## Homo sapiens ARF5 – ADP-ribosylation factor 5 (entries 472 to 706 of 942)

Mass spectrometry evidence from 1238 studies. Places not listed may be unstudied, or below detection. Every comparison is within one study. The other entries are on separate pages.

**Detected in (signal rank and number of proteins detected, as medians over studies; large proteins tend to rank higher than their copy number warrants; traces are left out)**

oral squamous cell carcinoma; rank 1800 of 4600 (1 study)
SK-OV-3 cells; rank 1900 of 4900 (2 studies, 1200 to 2500)
SK-N-BE(2)-C cells; rank 1800 of 4700 (1 study)
SNU-C5 cells; rank 2400 of 8000 (1 study)
stem cell-derived islets; rank 1800 of 4700 (1 study)
ovarian carcinoma; rank 1800 of 4400 (1 study)
neuroepithelial stem cells; rank 1500 of 3200 (1 study)
intracellular in epithelial cells (Pseudomonas aeruginosa with Homo sapiens); rank 1800 of 4200 (1 study)
granulosa cells; rank 1700 of 4000 (4 studies, 790 to 1800)
A549 cells (Homo sapiens with Influenza B virus); rank 2000 of 5300 (1 study)
H9 embryonic stem cells; rank 1800 of 4600 (1 study)
sperm; rank 1700 of 4000 (7 studies, 60 to 2400)
heart; rank 1600 of 3500 (4 studies, 950 to 2600)
HMC3 cells; rank 2500 of 8100 (2 studies, 2100 to 2800)
U2OS cells; rank 2200 of 6400 (15 studies, middle half 1300 to 2900)
Panc 10.05 cells; rank 2000 of 5500 (1 study)
T47D cells; rank 1900 of 4800 (7 studies, 300 to 3300)
lung; rank 1700 of 4000 (8 studies, middle half 1200 to 1800)
kidney cortex; rank 1500 of 3100 (3 studies, 490 to 3300)
NALM-6 cells; rank 2500 of 8100 (1 study)
OCI-AML3 cells; rank 1800 of 4300 (3 studies, 890 to 2000)
A549 cells (Homo sapiens with Human adenovirus C serotype 5); rank 2100 of 5600 (1 study)
Hs 766T cells; rank 1400 of 2400 (2 studies, 840 to 1900)
adrenal medulla; rank 1400 of 2400 (1 study)
bronchial epithelial cells (Homo sapiens with Severe acute respiratory syndrome coronavirus 2); rank 2000 of 5400 (1 study)
LM3 cells; rank 2000 of 5300 (1 study)
cancer-associated fibroblasts; rank 2300 of 6700 (2 studies, 1700 to 2800)
activated CD4+ T cells; rank 1600 of 3400 (1 study)
hippocampus; rank 1800 of 4100 (3 studies, 770 to 2200)
paraganglioma; rank 1600 of 3500 (1 study)
umbilical cord blood; rank 1300 of 2200 (1 study)
placental villi (Homo sapiens with Zika virus); rank 1600 of 3200 (1 study)
peripheral blood leukocytes; rank 1800 of 4100 (1 study)
ARPE-19 cells; rank 2500 of 8300 (1 study)
RS4;11 cells; rank 2100 of 5800 (1 study)
aortic valve; rank 1700 of 3800 (1 study)
monocyte-derived dendritic cells; rank 1300 of 2100 (1 study)
LNCaP cells; rank 2200 of 6000 (7 studies, 850 to 2400)
MDA-MB-231 cells; rank 2000 of 4900 (26 studies, middle half 1300 to 2800)
osteoblasts; rank 2400 of 7100 (1 study)
CD34+ hematopoietic stem/progenitor cells; rank 2400 of 7000 (1 study)
stem cell-derived cerebral organoids; rank 2100 of 5600 (1 study)
myoblasts; rank 1600 of 3400 (1 study)
HPAF-II cells; rank 1800 of 3800 (2 studies, 1600 to 1900)
KURAMOCHI cells; rank 2000 of 5100 (1 study)
BeWo b30 cells; rank 1800 of 4000 (1 study)
C3A cells; rank 1700 of 3400 (1 study)
PANC-1 and stellate cell co-culture; rank 1300 of 2000 (1 study)
bronchial epithelial cells (Homo sapiens with Severe acute respiratory syndrome-related coronavirus); rank 2100 of 5400 (1 study)
NB4 cells; rank 2000 of 4900 (2 studies, 1700 to 2300)
PEO1 cells; rank 2300 of 6300 (1 study)
induced hepatocytes; rank 2200 of 5900 (1 study)
KARPAS-45 cells; rank 1700 of 3400 (1 study)
iPSC-derived macrophages; rank 2100 of 5300 (3 studies, 1600 to 2400)
cancer cell lines; rank 2400 of 6900 (2 studies, 2200 to 2700)
lung adenocarcinoma cells; rank 2500 of 7100 (2 studies, 1600 to 3300)
NCI-H292 cells; rank 1300 of 2000 (1 study)
cortical organoids; rank 2000 of 4800 (3 studies, 690 to 2700)
luminal progenitor cells; rank 2200 of 5800 (1 study)
brain microvascular endothelial cells; rank 2000 of 4900 (5 studies, 2000 to 2700)
vertebra bone marrow; rank 2200 of 5400 (1 study)
JHOC-5 cells; rank 2400 of 6900 (2 studies, 1800 to 3100)
Tig120 fibroblasts; rank 1700 of 3500 (1 study)
exocrine pancreas parenchyma; rank 2300 of 5900 (1 study)
NCI-H838 cells; rank 1700 of 3100 (1 study)
tear fluid; rank 1500 of 2700 (6 studies, 580 to 1900)
myoblasts (Homo sapiens with Zika virus); rank 1700 of 3300 (1 study)
iPSC-derived neural cells; rank 2700 of 8300 (1 study)
perirhinal cortex; rank 2100 of 4900 (1 study)
HBLAK cells; rank 1500 of 2400 (1 study)
SK-N-SH cells; rank 1700 of 3300 (1 study)
epidermis of skin equivalent; rank 1800 of 3700 (1 study)
SCC-25 cells; rank 1700 of 3300 (1 study)
middle temporal gyrus; rank 1700 of 3200 (1 study)
dermal microvascular endothelial cells; rank 2400 of 6700 (2 studies, 2400 to 2500)
carotid artery; rank 1400 of 2200 (1 study)
H4 neuroglioma cells; rank 1800 of 3500 (1 study)
A549 cells (Homo sapiens with Influenza A virus); rank 2500 of 7100 (4 studies, 91 to 4400)
ML-2 cells; rank 2300 of 5800 (1 study)
right ventricle myocardium; rank 1500 of 2600 (1 study)
TEX cells; rank 2500 of 6800 (1 study)
KG-1 cells; rank 2300 of 6000 (1 study)
CCRF-CEM cells; rank 1800 of 3600 (1 study)
SK-N-BE(2) cells (Homo sapiens with Human alphaherpesvirus 3); rank 2300 of 5600 (1 study)
MO3.13 cells; rank 1500 of 2600 (2 studies, 1300 to 1800)
epithelial cells; rank 1600 of 2900 (1 study)
Hs 578T cells; rank 2300 of 5600 (2 studies, 2100 to 2400)
interventricular septum; rank 2200 of 5400 (1 study)
pancreatic stellate cells; rank 2000 of 4200 (1 study)
placental villi; rank 1700 of 3200 (1 study)
MKN45 cells; rank 1500 of 2400 (1 study)
valve interstitial cells; rank 2700 of 7600 (1 study)
glioblastoma primary cells; rank 1700 of 3200 (1 study)
kidney tubulointerstitium; rank 2500 of 6800 (1 study)
lymphoblastoid cells; rank 1900 of 3600 (2 studies, 1500 to 2200)
astrocytes; rank 2100 of 4800 (2 studies, 1700 to 2600)
sensorimotor cortex; rank 1800 of 3200 (1 study)
MelJuSo cells; rank 2200 of 5000 (2 studies, 1700 to 2700)
glioblastoma stem cells; rank 1800 of 3400 (1 study)
pericytes; rank 2500 of 6500 (1 study)
NUGC-4 cells; rank 1500 of 2300 (1 study)
HPNE cells; rank 2200 of 4900 (1 study)
HepAD38 cells; rank 2100 of 4400 (1 study)
Caco-2 cells (Homo sapiens with Severe acute respiratory syndrome coronavirus 2); rank 2200 of 5100 (4 studies, 1600 to 3300)
H1792 cells; rank 1700 of 2900 (1 study)
pancreatic stroma; rank 2300 of 5300 (1 study)
choroid plexus organoids; rank 2500 of 6300 (1 study)
IMR-32 cells; rank 1800 of 3200 (1 study)
HSB-2 cells; rank 1800 of 3300 (1 study)
HPB-ALL cells; rank 1800 of 3200 (1 study)
skin mast cells; rank 1700 of 2900 (1 study)
KBM-7 cells; rank 2800 of 7500 (1 study)
low-density neutrophils; rank 1800 of 3200 (1 study)
left ventricle myocardium; rank 1700 of 2700 (2 studies, 1400 to 1900)
A549 cells (Homo sapiens with Severe acute respiratory syndrome coronavirus 2); rank 1900 of 3600 (3 studies, 1200 to 3200)
U1 cells (Homo sapiens with Human immunodeficiency virus 1); rank 2600 of 6400 (1 study)
ventricular zone; rank 1600 of 2600 (1 study)
bile duct; rank 2200 of 4600 (1 study)
BT40 cells; rank 2200 of 4600 (1 study)
PLB-985 cells; rank 2500 of 5900 (1 study)
OPM-2 cells; rank 2900 of 8100 (1 study)
143B cells; rank 2200 of 4500 (1 study)
SKOV3-IP1 cells; rank 2600 of 6300 (1 study)
3D bone model; rank 1900 of 3300 (1 study)
OCI-AML2 cells; rank 2500 of 6100 (1 study)
Mono-Mac-6 cells; rank 2500 of 6000 (1 study)
teratoma; rank 1900 of 3400 (1 study)
BJ-5ta cells; rank 2600 of 6400 (1 study)
AML blasts; rank 2500 of 5800 (2 studies, 1500 to 3500)
IGROV1 cells; rank 2300 of 5200 (1 study)
differentiated neurons; rank 1800 of 3200 (1 study)
OKF6/TERT1 cells; rank 2100 of 4100 (1 study)
SKM-1 cells; rank 2600 of 6000 (1 study)
cardiac organoids; rank 2400 of 5200 (2 studies, 2200 to 2600)
ChiPS4 cells; rank 2100 of 3900 (1 study)
MOLM-13 cells; rank 2900 of 7600 (2 studies, 2500 to 3300)
EOL-1 cells; rank 2500 of 5900 (1 study)
PL-21 cells; rank 2500 of 5700 (1 study)
iPSC-derived myoblasts; rank 2500 of 5700 (1 study)
Caki-1 cells; rank 1800 of 2800 (2 studies, 1500 to 2100)
LN-229 cells; rank 1800 of 2900 (1 study)
HLE-B3 cells; rank 2300 of 4600 (1 study)
diffuse intrinsic pontine glioma cells; rank 2100 of 3800 (1 study)
2102Ep cells; rank 1900 of 3200 (1 study)
PEER cells; rank 2000 of 3400 (1 study)
skeletal muscle myotubes; rank 2000 of 3600 (1 study)
SD-1 cells; rank 2600 of 5700 (1 study)
foreskin fibroblasts; rank 1900 of 3000 (3 studies, 1500 to 3500)
ALL-SIL cells; rank 2000 of 3300 (1 study)
SGBS preadipocytes; rank 1700 of 2600 (1 study)
SCC61 cells; rank 2000 of 3300 (1 study)
iPSC-derived astrocytes; rank 2800 of 6800 (4 studies, 440 to 3200)
NCH82 cells; rank 1800 of 2600 (1 study)
LP-1 cells; rank 3100 of 8100 (1 study)
ACHN cells; rank 2000 of 3400 (1 study)
bone marrow mesenchymal stem cells; rank 2200 of 4000 (3 studies, 840 to 4300)
Kasumi-1 cells; rank 2500 of 5000 (2 studies, 2300 to 2600)
HT-1080 cells; rank 2500 of 5000 (5 studies, 1000 to 2900)
PSN1 cells; rank 3300 of 8900 (1 study)
carotid atherosclerotic plaque; rank 1900 of 3000 (2 studies, 1100 to 2800)
1BR3-hTERT cells; rank 3000 of 7400 (1 study)
MOLT-16 cells; rank 2000 of 3400 (1 study)
adipose tissue mast cells; rank 1900 of 3000 (1 study)
CD4+CCR6+ T cells; rank 2500 of 5000 (1 study)
bone marrow plasma cells; rank 2700 of 5900 (1 study)
P12-ICHIKAWA cells; rank 2000 of 3300 (1 study)
DKFZ-BT40 cells; rank 2700 of 5600 (1 study)
C-28/I2 cells; rank 2200 of 3800 (1 study)
WPMY-1 cells; rank 2000 of 3100 (1 study)
left ventricle; rank 2600 of 5300 (4 studies, 650 to 3100)
U937 cells; rank 2800 of 6100 (4 studies, 2400 to 3400)
SIG-M5 cells; rank 2700 of 5800 (1 study)
urothelial tumor cells; rank 2200 of 3700 (1 study)
SQ20B cells; rank 2000 of 3200 (1 study)
pericytes (Homo sapiens with Human immunodeficiency virus 1 with Severe acute respiratory syndrome coronavirus 2); rank 2900 of 6500 (1 study)
Caki-2 cells; rank 2100 of 3300 (1 study)
H226 cells; rank 2000 of 3100 (1 study)
ovarian clear cell carcinoma cells; rank 2800 of 6100 (1 study)
cervical squamous cell carcinoma cells; rank 2900 of 6300 (1 study)
OCI-AML5 cells; rank 2800 of 5900 (1 study)
dental pulp stem cells; rank 2400 of 4400 (1 study)
SK-N-BE(2) cells; rank 3000 of 6600 (2 studies, 2300 to 3700)
urothelial tumoroids; rank 2300 of 3800 (1 study)
SU.86.86 cells; rank 3300 of 7900 (1 study)
bladder cancer cell lines; rank 2600 of 4900 (1 study)
Huh7 cells (Homo sapiens with SARS coronavirus); rank 3000 of 6500 (1 study)
A2780 cells; rank 3200 of 7300 (3 studies, 2100 to 3200)
HGEK-16 gingival keratinocytes (Homo sapiens with Aggregatibacter actinomycetemcomitans); rank 2200 of 3300 (1 study)
DKFZ-BT66 cells; rank 2800 of 5700 (1 study)
THP-1 cells (Homo sapiens with Mycobacterium marinum); rank 2100 of 3100 (1 study)
HSMM-C3 cells; rank 2400 of 4100 (1 study)
cardiac microtissue; rank 2200 of 3300 (1 study)
pericytes (Homo sapiens with Severe acute respiratory syndrome coronavirus 2); rank 3100 of 6500 (1 study)
HSC-6 cells; rank 2200 of 3200 (1 study)
ME-1 cells; rank 3000 of 5800 (1 study)
MRC-5 cells; rank 2700 of 4700 (2 studies, 1600 to 3800)
SiHa cells (Homo sapiens with Human papillomavirus type 16); rank 2500 of 3900 (1 study)
HFFF-TERT fibroblasts (Homo sapiens with Human betaherpesvirus 5); rank 3300 of 7000 (2 studies, 3000 to 3600)
premotor cortex; rank 2400 of 3700 (1 study)
astrocytes (Homo sapiens with Human immunodeficiency virus 1 with Severe acute respiratory syndrome coronavirus 2); rank 3000 of 5600 (1 study)
UT-7 cells; rank 3100 of 5900 (1 study)
293T cells; rank 2900 of 5400 (2 studies, 1900 to 4000)
astrocytes (Homo sapiens with Severe acute respiratory syndrome coronavirus 2); rank 3000 of 5600 (1 study)
HGEK-16 gingival keratinocytes (Homo sapiens with Aggregatibacter aphrophilus with Aggregatibacter actinomycetemcomitans); rank 2300 of 3300 (1 study)
urothelial cells; rank 3500 of 7500 (1 study)
KG-1a cells; rank 3100 of 6000 (1 study)
OE33 cells; rank 3000 of 5500 (1 study)
kidney tubules; rank 2900 of 5000 (1 study)
urothelial cells (Homo sapiens with BK polyomavirus); rank 3500 of 7500 (1 study)
HFF-1 cells (Homo sapiens with Human betaherpesvirus 5); rank 2900 of 5100 (1 study)
1321N1 cells; rank 4300 of 11000 (1 study)
SET-2 cells; rank 3200 of 5900 (1 study)
SK-MEL-28 cells; rank 4300 of 11000 (1 study)
RH36 cells; rank 2700 of 4300 (1 study)
ERα-CALUX cells; rank 2900 of 4700 (1 study)
SUM159PT cells; rank 3200 of 5600 (5 studies, 1500 to 3700)
mammary epithelial and breast cancer cell lines; rank 2800 of 4300 (1 study)
LNCaP AI cells; rank 3600 of 6700 (1 study)
MEL202 R625G-DEG cells; rank 3900 of 7900 (1 study)
NIH:OVCAR-3 cells; rank 3100 of 4900 (1 study)
KYSE-270 cells; rank 4000 of 8300 (1 study)
pleura; rank 3300 of 5500 (1 study)
MM6 cells; rank 3400 of 5900 (1 study)
OVCAR-8 cells; rank 3600 of 6300 (2 studies, 3300 to 3800)
low-grade serous ovarian carcinoma cell lines; rank 3300 of 5500 (1 study)
iPSC-derived cardioids; rank 3100 of 4600 (1 study)
Huh7 cells (Homo sapiens with MERS coronavirus); rank 3800 of 6900 (1 study)
293T cells (Homo sapiens with Severe acute respiratory syndrome coronavirus 2); rank 4000 of 7600 (1 study)
Huh7 cells (Homo sapiens with Severe acute respiratory syndrome coronavirus 2); rank 4000 of 7600 (1 study)
LM2 cells; rank 4000 of 7400 (1 study)
KMS-34 cells; rank 3200 of 4700 (1 study)
heart left ventricle; rank 3500 of 5500 (3 studies, 1300 to 3500)
embryoid bodies; rank 4000 of 7200 (1 study)
fibroblasts (Homo sapiens with Human betaherpesvirus 5); rank 3900 of 6900 (1 study)
NCI-H1568 cells; rank 4000 of 7200 (1 study)